Title: Effect of the DHODH inhibitor BAY 2402234 on metabolites of human HOG glioma cells carrying an empty vector

HOG glioma cells carrying an empty vector were treated for 24 hours with 10 nM BAY 2402234 or with DMSO. BAY 2402234 inhibits dihydroorotate dehydrogenase (DHODH). This enzyme oxidizes dihydroorotate to orotate, the fourth step in de novo pyrimidine nucleotide synthesis.

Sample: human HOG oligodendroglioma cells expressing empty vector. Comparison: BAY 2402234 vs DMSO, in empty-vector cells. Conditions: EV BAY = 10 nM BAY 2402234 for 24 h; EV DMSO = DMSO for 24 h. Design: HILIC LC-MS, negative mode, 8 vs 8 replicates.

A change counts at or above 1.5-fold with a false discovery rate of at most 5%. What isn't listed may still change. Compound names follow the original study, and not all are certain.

Of 175 compounds compared, 21 were higher and 36 lower in “EV BAY” than in “EV DMSO”.

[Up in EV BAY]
Dihydroorotic acid — 780×
Ureidosuccinic acid — 140×
Deoxyinosine — 15×
Aspartic acid — 7.9×
Pyruvic acid — 6.3×
dATP — 5.6×
N-Acetylhexosamine phosphate — 3.1×
myo-Inositol — 3.1×
Deoxyribose — 3×
Glycerophosphoethanolamine — 2.2×
Ophthalmic acid — 2.2×
Glucosamine 6-phosphate — 2.1×
Quinolinic acid — 2.1×
Indoleacetaldehyde — 2×
Pimelic acid — 1.8×
GDP-mannose — 1.8×
Fumaric acid — 1.7×
Pentose — 1.6×
Cyclic ADP-ribose — 1.6×
Azelaic acid — 1.5×
Glycerophosphoinositol — 1.5×

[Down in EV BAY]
UTP — 23×
UDP — 13×
dTTP — 11×
TMP — 6.4×
UDP-glucose — 5.7×
2-Mannosyl-3-phosphoglycerate — 5.2×
IMP — 5.2×
Xanthosine monophosphate — 5.1×
trans-Aconitic acid — 4.7×
Hydroxyphenyllactic acid — 3.6×
N-Acetylcysteine — 3.5×
UMP — 3.3×
N-Acetylasparagine — 3.2×
3-(2-Hydroxyphenyl)propanoic acid — 3.1×
Cysteinesulfinic acid — 2.8×
Citric acid or Isocitric acid — 2.8×
2-Oxoglutaric acid — 2.8×
Fructose 1,6-bisphosphate — 2.3×
Glucuronolactone — 2.3×
Sedoheptulose 7-phosphate — 2.1×
Galactaric acid — 2.1×
Saccharopine — 2.1×
N-Acetylmethionine — 2×
Hexitol — 2×
Glu-Glu — 1.9×
2-Hydroxyglutaric acid — 1.9×
FA 6:0;O — 1.9×
dCTP — 1.8×
N-Acetylserine — 1.7×
2-Hydroxy-4-(methylthio)butanoic acid — 1.7×
Fructose 6-phosphate — 1.7×
4-Hydroxyphenylpyruvic acid — 1.7×
Thioproline — 1.6×
Uridine — 1.6×
Glutaric acid — 1.6×
N-Acetylalanine — 1.5×

The intermediates just upstream of DHODH accumulate strongly: dihydroorotic acid rises about 780-fold and ureidosuccinic acid about 140-fold, and aspartate also increases. Downstream pyrimidine products fall, including UTP, UDP, UMP, dTTP, TMP and UDP-glucose. This is the expected signature of blocked de novo pyrimidine synthesis.